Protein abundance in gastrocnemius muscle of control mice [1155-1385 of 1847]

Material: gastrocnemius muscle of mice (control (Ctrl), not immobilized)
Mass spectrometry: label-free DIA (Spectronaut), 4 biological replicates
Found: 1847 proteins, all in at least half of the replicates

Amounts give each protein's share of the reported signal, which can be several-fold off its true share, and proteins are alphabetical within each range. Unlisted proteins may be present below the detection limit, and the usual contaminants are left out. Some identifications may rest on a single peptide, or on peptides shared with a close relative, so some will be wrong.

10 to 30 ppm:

| gene | accession | name |
| --- | --- | --- |
| Abcb7 | Q61102 | Iron-sulfur clusters transporter ABCB7, mitochondrial |
| Abcb8 | Q9CXJ4 | Mitochondrial potassium channel ATP-binding subunit |
| Abcc9 | P70170 | ATP-binding cassette sub-family C member 9 |
| Abhd11 | Q8K4F5 | sn-1-specific diacylglycerol lipase ABHD11 |
| Abhd14b | Q8VCR7 | Putative protein-lysine deacylase ABHD14B |
| Aco1 | P28271 | Cytoplasmic aconitate hydratase |
| Acss1 | Q99NB1 | Acetyl-coenzyme A synthetase 2-like, mitochondrial |
| Actr3 | Q99JY9 | Actin-related protein 3 |
| Adk | P55264 | Adenosine kinase |
| Ago2 | Q8CJG0 | Protein argonaute-2 |
| Agpat3 | Q9D517 | 1-acyl-sn-glycerol-3-phosphate acyltransferase gamma |
| Anp32a | O35381 | Acidic leucine-rich nuclear phosphoprotein 32 family member A |
| Anxa1 | P10107 | Annexin A1 |
| Anxa4 | P97429 | Annexin A4 |
| Aoc3 | O70423 | Amine oxidase [copper-containing] 3 |
| Ap1m1 | P35585 | AP-1 complex subunit mu-1 |
| Arcn1 | Q5XJY5 | Coatomer subunit delta |
| Arih2 | Q9Z1K6 | E3 ubiquitin-protein ligase ARIH2 |
| Arpp19 | P56212 | cAMP-regulated phosphoprotein 19 |
| Atp1b3 | P97370 | Sodium/potassium-transporting ATPase subunit beta-3 |
| Cab39 | Q06138 | Calcium-binding protein 39 |
| Cand1 | Q6ZQ38 | Cullin-associated NEDD8-dissociated protein 1 |
| Cap1 | P40124 | Adenylyl cyclase-associated protein 1 |
| Cavin3 | Q91VJ2 | Caveolae-associated protein 3 |
| Cd47 | Q61735 | Leukocyte surface antigen CD47 |
| Cenpv | Q9CXS4 | Centromere protein V |
| Ces1c | P23953 | Carboxylesterase 1C |
| Chpt1 | Q8C025 | Cholinephosphotransferase 1 |
| Clic1 | Q9Z1Q5 | Chloride intracellular channel protein 1 |
| Clip1 | Q922J3 | CAP-Gly domain-containing linker protein 1 |
| Cltb | Q6IRU5 | Clathrin light chain B |
| Cnn2 | Q08093 | Calponin-2 |
| Cobl | Q5NBX1 | Protein cordon-bleu |
| Col3a1 | P08121 | Collagen alpha-1(III) chain |
| Copb2 | O55029 | Coatomer subunit beta' |
| Copg1 | Q9QZE5 | Coatomer subunit gamma-1 |
| Cops2 | P61202 | COP9 signalosome complex subunit 2 |
| Cops4 | O88544 | COP9 signalosome complex subunit 4 |
| Cpne1 | Q8C166 | Copine-1 |
| Cpox | P36552 | Oxygen-dependent coproporphyrinogen-III oxidase, mitochondrial |
| Crot | Q9DC50 | Peroxisomal carnitine O-octanoyltransferase |
| Csde1 | Q91W50 | Cold shock domain-containing protein E1 |
| Csnk2a1 | Q60737 | Casein kinase II subunit alpha |
| Ctbp1 | O88712 | C-terminal-binding protein 1 |
| Cyth3/Cyth2/Cyth1 | O08967 | Cytohesin-3 |
| Czib | Q8BHG2 | CXXC motif containing zinc binding protein |
| Dag1 | Q62165 | Dystroglycan 1 |
| Ddb1 | Q3U1J4 | DNA damage-binding protein 1 |
| Ddx1 | Q91VR5 | ATP-dependent RNA helicase DDX1 |
| Ddx17 | Q501J6 | Probable ATP-dependent RNA helicase DDX17 |
| Dnaja3 | Q99M87 | DnaJ homolog subfamily A member 3, mitochondrial |
| Dnajc11 | Q5U458 | DnaJ homolog subfamily C member 11 |
| Dpp3 | Q99KK7 | Dipeptidyl peptidase 3 |
| Dpysl3 | Q62188 | Dihydropyrimidinase-related protein 3 |
| Dync1li1 | Q8R1Q8 | Cytoplasmic dynein 1 light intermediate chain 1 |
| Ehd3 | Q9QXY6 | EH domain-containing protein 3 |
| Ehd4 | Q9EQP2 | EH domain-containing protein 4 |
| Eif3m | Q99JX4 | Eukaryotic translation initiation factor 3 subunit M |
| Eif4e | P63073 | Eukaryotic translation initiation factor 4E |
| Eif4h | Q9WUK2 | Eukaryotic translation initiation factor 4H |
| Eif6 | O55135 | Eukaryotic translation initiation factor 6 |
| Elob | P62869 | Elongin-B |
| Eloc | P83940 | Elongin-C |
| Erp29 | P57759 | Endoplasmic reticulum resident protein 29 |
| Etf1 | Q8BWY3 | Eukaryotic peptide chain release factor subunit 1 |
| F13a1 | Q8BH61 | Coagulation factor XIII A chain |
| Fah | P35505 | Fumarylacetoacetase |
| Fahd2a | Q3TC72 | Oxaloacetate tautomerase Fahd2a, mitochondrial |
| Fchsd2 | Q3USJ8 | F-BAR and double SH3 domains protein 2 |
| Flad1 | Q8R123 | FAD synthase |
| Fsd2 | Q8BZ52 | Fibronectin type III and SPRY domain-containing protein 2 |
| Fus | P56959 | RNA-binding protein FUS |
| Fxr1 | Q61584 | RNA-binding protein FXR1 |
| Gcdh | Q60759 | Glutaryl-CoA dehydrogenase, mitochondrial |
| Gna11 | P21278 | Guanine nucleotide-binding protein subunit alpha-11 |
| Gpc1 | Q9QZF2 | Glypican-1 |
| Gsk3b | Q9WV60 | Glycogen synthase kinase-3 beta |
| Gsta3 | P30115 | Glutathione S-transferase A3 |
| Gstk1 | Q9DCM2 | Glutathione S-transferase kappa 1 |
| Gstz1 | Q9WVL0 | Maleylacetoacetate isomerase |
| H2-Q10 | P01898 | H-2 class I histocompatibility antigen, Q10 alpha chain |
| H2az1/H2az2 | P0C0S6 | Histone H2A.Z |
| Hacd1 | Q9QY80 | Very-long-chain (3R)-3-hydroxyacyl-CoA dehydratase 1 |
| Hccs | P53702 | Holocytochrome c-type synthase |
| Higd1a | Q9JLR9 | HIG1 domain family member 1A, mitochondrial |
| Hm13 | Q9D8V0 | Signal peptide peptidase |
| Hnrnpa3 | Q8BG05 | Heterogeneous nuclear ribonucleoprotein A3 |
| Hnrnph1 | O35737 | Heterogeneous nuclear ribonucleoprotein H |
| Hnrnpm | Q9D0E1 | Heterogeneous nuclear ribonucleoprotein M |
| Hsdl2 | Q2TPA8 | Hydroxysteroid dehydrogenase-like protein 2 |
| Hspb3 | Q9QZ57 | Heat shock protein beta-3 |
| Hspb6 | Q5EBG6 | Heat shock protein beta-6 |
| Hspb7 | P35385 | Heat shock protein beta-7 |
| Hsph1 | Q61699 | Heat shock protein 105 kDa |
| Ide | Q9JHR7 | Insulin-degrading enzyme |
| Ighg1 | P01868 | Ig gamma-1 chain C region secreted form |
| Igkc | P01837 | Immunoglobulin kappa constant |
| Ilk | O55222 | Scaffold protein ILK |
| Itih5 | Q8BJD1 | Inter-alpha-trypsin inhibitor heavy chain H5 |
| Itpa | Q9D892 | Inosine triphosphate pyrophosphatase |
| Kcna7 | Q17ST2 | Potassium voltage-gated channel subfamily A member 7 |
| Kpna1 | Q60960 | Importin subunit alpha-5 |
| Lactb | Q9EP89 | Serine beta-lactamase-like protein LACTB, mitochondrial |
| Lamp1 | P11438 | Lysosome-associated membrane glycoprotein 1 |
| Lars1 | Q8BMJ2 | Leucine--tRNA ligase, cytoplasmic |
| Lasp1 | Q61792 | LIM and SH3 domain protein 1 |
| Lcp1 | Q61233 | Plastin-2 |
| Limch1 | Q3UH68 | LIM and calponin homology domains-containing protein 1 |
| Lman1 | Q9D0F3 | Protein ERGIC-53 |
| Lrrc20 | Q8CI70 | Leucine-rich repeat-containing protein 20 |
| Map1lc3a/Map1lc3b | Q91VR7 | Microtubule-associated protein 1 light chain 3 alpha |
| Mapk15 | Q80Y86 | Mitogen-activated protein kinase 15 |
| Mapre3 | Q6PER3 | Microtubule-associated protein RP/EB family member 3 |
| Mat2a | Q3THS6 | S-adenosylmethionine synthase isoform type-2 |
| Mccc1 | Q99MR8 | Methylcrotonoyl-CoA carboxylase subunit alpha, mitochondrial |
| Mcm8 | Q9CWV1 | DNA helicase MCM8 |
| Mecr | Q9DCS3 | Enoyl-[acyl-carrier-protein] reductase, mitochondrial |
| Metap1 | Q8BP48 | Methionine aminopeptidase 1 |
| Mettl26 | Q9DCS2 | Methyltransferase-like 26 |
| Mfge8 | P21956 | Lactadherin |
| Mgst1 | Q91VS7 | Microsomal glutathione S-transferase 1 |
| Mmut | P16332 | Methylmalonyl-CoA mutase, mitochondrial |
| Mrpl11 | Q9CQF0 | Large ribosomal subunit protein uL11m |
| Msn | P26041 | Moesin |
| mt-Nd3 | P03899 | NADH-ubiquinone oxidoreductase chain 3 |
| Mtnd4 | P03911 | NADH-ubiquinone oxidoreductase chain 4 |
| Mustn1 | Q99JI1 | Musculoskeletal embryonic nuclear protein 1 |
| Mvp | Q9EQK5 | Major vault protein |
| Myh9 | Q8VDD5 | Myosin-9 |
| Naxd | Q9CZ42 | ATP-dependent (S)-NAD(P)H-hydrate dehydratase |
| Naxe | Q8K4Z3 | NAD(P)H-hydrate epimerase |
| Ndufaf3 | Q9JKL4 | NADH dehydrogenase [ubiquinone] 1 alpha subcomplex assembly factor 3 |
| Ndufb1 | P0DN34 | NADH dehydrogenase [ubiquinone] 1 beta subcomplex subunit 1 |
| Nek7 | Q9ES74 | Serine/threonine-protein kinase Nek7 |
| Nexn | Q7TPW1 | Nexilin |
| Nif3l1 | Q9EQ80 | NIF3-like protein 1 |
| Nit1 | Q8VDK1 | Deaminated glutathione amidase |
| Nme1 | P15532 | Nucleoside diphosphate kinase A |
| Npepl1 | Q6NSR8 | Probable aminopeptidase NPEPL1 |
| Npm1 | Q61937 | Nucleophosmin |
| Nudc | O35685 | Nuclear migration protein nudC |
| Nudt2 | P56380 | Bis(5'-nucleosyl)-tetraphosphatase [asymmetrical] |
| Ociad1 | Q9CRD0 | OCIA domain-containing protein 1 |
| Pafah1b1 | P63005 | Platelet-activating factor acetylhydrolase IB subunit beta |
| Pakap | O54931 | PALM2-AKAP2 fusion protein |
| Pdp1 | Q3UV70 | [Pyruvate dehydrogenase [acetyl-transferring]]-phosphatase 1, mitochondrial |
| Pdxk | Q8K183 | Pyridoxal kinase |
| Perm1 | Q149B8 | PGC-1 and ERR-induced regulator in muscle protein 1 |
| Phgdh | Q61753 | D-3-phosphoglycerate dehydrogenase |
| Pitpna | P53810 | Phosphatidylinositol transfer protein alpha isoform |
| Plekhj1 | Q9D240 | Pleckstrin homology domain-containing family J member 1 |
| Pltp | P55065 | Phospholipid transfer protein |
| Pmpcb | Q9CXT8 | Mitochondrial-processing peptidase subunit beta |
| Ppa2 | Q91VM9 | Inorganic pyrophosphatase 2, mitochondrial |
| Ppp1ca | P62137 | Serine/threonine-protein phosphatase PP1-alpha catalytic subunit |
| Ppp1r12b | Q8BG95 | Protein phosphatase 1 regulatory subunit 12B |
| Ppp5c | Q60676 | Serine/threonine-protein phosphatase 5 |
| Pptc7 | Q6NVE9 | Protein phosphatase PTC7 homolog |
| Prkacb | P68181 | cAMP-dependent protein kinase catalytic subunit beta |
| Prss33 | Q80WM7 | Serine protease 33 |
| Psmb3 | Q9R1P1 | Proteasome subunit beta type-3 |
| Ptpn11 | P35235 | Tyrosine-protein phosphatase non-receptor type 11 |
| Ptprq | P0C5E4 | Phosphatidylinositol phosphatase PTPRQ |
| Rab5a | Q9CQD1 | Ras-related protein Rab-5A |
| Rab8b | P61028 | Ras-related protein Rab-8B |
| Reep5 | Q60870 | Receptor expression-enhancing protein 5 |
| Rpl29 | P47915 | Large ribosomal subunit protein eL29 |
| Rpl32 | P62911 | Large ribosomal subunit protein eL32 |
| Rpl36a | P83882 | Large ribosomal subunit protein eL42 |
| Rpl39 | P62892 | Large ribosomal subunit protein eL39 |
| Rps15 | P62843 | Small ribosomal subunit protein uS19 |
| Rps17 | P63276 | Small ribosomal subunit protein eS17 |
| Rps27/Rps27l | Q6ZWU9 | Small ribosomal subunit protein eS27 |
| Rps29 | P62274 | Small ribosomal subunit protein uS14 |
| Rtn4ip1 | Q924D0 | NAD(P)H oxidoreductase RTN4IP1, mitochondrial |
| S100a10 | P08207 | Protein S100-A10 |
| Scrn2 | Q8VCA8 | Secernin-2 |
| Selenbp1 | P17563 | Methanethiol oxidase |
| Septin2 | P42208 | Septin-2 |
| Serpina1b | P22599 | Alpha-1-antitrypsin 1-2 |
| Serpinc1 | P32261 | Antithrombin-III |
| Set | Q9EQU5 | Protein SET |
| Sgcb | P82349 | Beta-sarcoglycan |
| Sgcg | P82348 | Gamma-sarcoglycan |
| Shmt2 | Q9CZN7 | Serine hydroxymethyltransferase, mitochondrial |
| Skp1 | Q9WTX5 | S-phase kinase-associated protein 1 |
| Slc44a2 | Q8BY89 | Choline transporter-like protein 2 |
| Smarcd3 | Q6P9Z1 | SWI/SNF-related matrix-associated actin-dependent regulator of chromatin subfamily D member 3 |
| Smtn | Q921U8 | Smoothelin |
| Smyd2 | Q8R5A0 | N-lysine methyltransferase SMYD2 |
| Snd1 | Q78PY7 | Staphylococcal nuclease domain-containing protein 1 |
| Snrpd2 | P62317 | Small nuclear ribonucleoprotein Sm D2 |
| Sntb1 | Q99L88 | Beta-1-syntrophin |
| Snx12 | O70493 | Sorting nexin-12 |
| Snx5 | Q9D8U8 | Sorting nexin-5 |
| Sqstm1 | Q64337 | Sequestosome-1 |
| Sri | Q6P069 | Sorcin |
| Srsf7 | Q8BL97 | Serine/arginine-rich splicing factor 7 |
| Stat5b | P42232 | Signal transducer and activator of transcription 5B |
| Stbd1 | Q8C7E7 | Starch-binding domain-containing protein 1 |
| Strn3 | Q9ERG2 | Striatin-3 |
| Surf4 | Q64310 | Surfeit locus protein 4 |
| Synj2bp | Q9D6K5 | Synaptojanin-2-binding protein |
| Taco1 | Q8K0Z7 | Translational activator of cytochrome c oxidase 1 |
| Tardbp | Q921F2 | TAR DNA-binding protein 43 |
| Tars3 | Q8BLY2 | Threonine--tRNA ligase 2, cytoplasmic |
| Tgfbi | P82198 | Transforming growth factor-beta-induced protein ig-h3 |
| Thbs1 | P35441 | Thrombospondin-1 |
| Thop1 | Q8C1A5 | Thimet oligopeptidase |
| Tjp1 | P39447 | Tight junction protein 1 |
| Tkt | P40142 | Transketolase |
| Tln1 | P26039 | Talin-1 |
| Tmem131l | Q3U3D7 | Transmembrane protein 131-like |
| Tmem205 | Q91XE8 | Transmembrane protein 205 |
| Tmem65 | Q4VAE3 | Transmembrane protein 65 |
| Tmpo | Q61029 | Lamina-associated polypeptide 2, isoforms beta/delta/epsilon/gamma |
| Tmx1 | Q8VBT0 | Thioredoxin-related transmembrane protein 1 |
| Tomm70 | Q9CZW5 | Mitochondrial import receptor subunit TOM70 |
| Tpd52l2 | Q9CYZ2 | Tumor protein D54 |
| Tra2b | P62996 | Transformer-2 protein homolog beta |
| Tsn | Q62348 | Translin |
| Tuba3a | P05214 | Tubulin alpha-3 chain |
| Ube2b | P63147 | Ubiquitin-conjugating enzyme E2 B |
| Ube2g1 | P62254 | Ubiquitin-conjugating enzyme E2 G1 |
| Uchl3 | Q9JKB1 | Ubiquitin carboxyl-terminal hydrolase isozyme L3 |
| Ufc1 | Q9CR09 | Ubiquitin-fold modifier-conjugating enzyme 1 |
| Uqcc2 | Q9CQY6 | Ubiquinol-cytochrome c reductase complex assembly factor 2 |
| Usp15 | Q8R5H1 | Ubiquitin carboxyl-terminal hydrolase 15 |
| Vwa5a | Q99KC8 | von Willebrand factor A domain-containing protein 5A |
| Ywhaq | P68254 | 14-3-3 protein theta |
| Zfand1 | Q8BFR6 | AN1-type zinc finger protein 1 |